**MTUS2 – Microtubule-associated tumor suppressor candidate 2 in Homo sapiens**

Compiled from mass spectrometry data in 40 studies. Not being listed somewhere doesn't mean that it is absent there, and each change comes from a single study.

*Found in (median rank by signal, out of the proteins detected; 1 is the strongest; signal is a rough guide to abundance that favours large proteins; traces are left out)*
RC-K8 cells: no. 1200 of 7800 (1 study)
prostate: no. 400 of 720 (1 study)
heart left ventricle: no. 1900 of 6800 (2 studies, 1500 to 2300)
testis: no. 1000 of 2000 (1 study)
cardiac organoids: no. 2200 of 6600 (1 study)
NT2-D1 cells: no. 2500 of 4800 (1 study)
HEL cells: no. 2700 of 5500 (1 study)
myocardium: no. 2900 of 6000 (1 study)
iPSC-derived cardiomyocytes: no. 2600 of 4600 (4 studies, 1200 to 7200)
left ventricle: no. 2700 of 4700 (4 studies, 1800 to 3100)
right atrium: no. 2800 of 5200 (2 studies, 2500 to 3200)
choroid plexus organoids: no. 3200 of 6300 (1 study)
iPSC-derived cardioids: no. 2900 of 4600 (1 study)
iPSC-derived neurons: no. 3600 of 6600 (1 study)
prefrontal cortex: no. 4100 of 8500 (1 study)
left atrium: no. 3200 of 5300 (1 study)
heart: no. 3000 of 4400 (3 studies, 1100 to 3100)
interventricular septum: no. 3400 of 5400 (1 study)
brain organoids (Homo sapiens with Oropouche virus): no. 3400 of 5200 (1 study)
iPSC-derived cardiac cells: no. 4200 of 6800 (1 study)
HaCaT cells (Homo sapiens with Human alphaherpesvirus 1): no. 4100 of 6600 (1 study)
induced neurons: no. 4600 of 7800 (2 studies, 3100 to 6100)
pancreatic islets: no. 4500 of 6900 (1 study)
exocrine pancreas: no. 4600 of 6700 (1 study)
HaCaT cells: no. 5400 of 8100 (2 studies, 4400 to 6400)
iPSC-derived neural cells: no. 5800 of 8300 (1 study)

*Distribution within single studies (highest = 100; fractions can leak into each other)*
COG-LL-355h cells 100, Kasumi-10 cells 98, NALM-16 cells 84, DND-41 cells 81, down to Jurkat cells 12

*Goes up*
embryoid body differentiation vs undifferentiated stem cells [embryoid bodies differentiated from human HS980 embryonic stem cells vs human HS980 embryonic stem cells]: 2.1x (n=3)
day 1 vs day 0 of neuronal differentiation [H9 human embryonic stem cells differentiating into induced neurons by NGN2 induction]: 1.4x (n=2)
day 2 vs day 0 of neuronal differentiation [H9 human embryonic stem cells differentiating into induced neurons by NGN2 induction]: 2.8x (n=2)
day 4 vs day 0 of neuronal differentiation [H9 human embryonic stem cells differentiating into induced neurons by NGN2 induction]: 3.7x (n=2)
day 6 vs day 0 of neuronal differentiation [H9 human embryonic stem cells differentiating into induced neurons by NGN2 induction]: 4.6x (n=2); this study has 3 more such comparisons
day 60 vs day 5 of maturation, wild type [human iPSC-derived cardiomyocytes]: 110x (n=3)
day 60 vs day 5 of maturation, cTnC D65A mutant [human iPSC-derived cardiomyocytes]: 39x (n=3)
day 3 of neuronal differentiation vs undifferentiated iPSCs [human KOLF2.1J iPSCs differentiated into neurons in culture]: quantified only in day 3 (n=5)
day 10 of neuronal differentiation vs undifferentiated iPSCs [human KOLF2.1J iPSCs differentiated into neurons in culture]: quantified only in day 10 (n=5)
day 14 of neuronal differentiation vs undifferentiated iPSCs [human KOLF2.1J iPSCs differentiated into neurons in culture]: quantified only in day 14 (n=5)
day 21 of neuronal differentiation vs undifferentiated iPSCs [human KOLF2.1J iPSCs differentiated into neurons in culture]: quantified only in day 21 (n=5)
day 28 of neuronal differentiation vs undifferentiated iPSCs [human KOLF2.1J iPSCs differentiated into neurons in culture]: quantified only in day 28 (n=5)

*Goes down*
prototypic OROV BeAn infection vs mock [brain organoids derived from human induced pluripotent stem cells]: 2.1x (n=3)
48 h after enzymatic dissociation vs undissociated monolayer [human induced pluripotent stem cell-derived retinal pigment epithelium monolayers]: 1.9x (n=3)

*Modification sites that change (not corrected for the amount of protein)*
S1302 phosphorylation (Q5JR59): nifedipine vs DMSO control [human cardiac organoids derived from pluripotent stem cells in culture]: 2x lower (n=4)
S1302 phosphorylation (Q5JR59): 10% serum (10 min) vs untreated [human HaCaT cells]: 4x higher (n=4)
S1340 phosphorylation (Q5JR59): 10% serum (10 min) vs untreated [human BT-474 cells]: 14x higher (n=4)
S1340 phosphorylation (Q5JR59): 10% serum (10 min) vs untreated [human HaCaT cells]: 3.2x higher (n=4)
S1345 phosphorylation (Q5JR59): 10% serum (10 min) vs untreated [human HaCaT cells]: 5.9x lower (n=4)
S1348 phosphorylation (Q5JR59): 10% serum (10 min) vs untreated [human HaCaT cells]: 1.8x higher (n=4)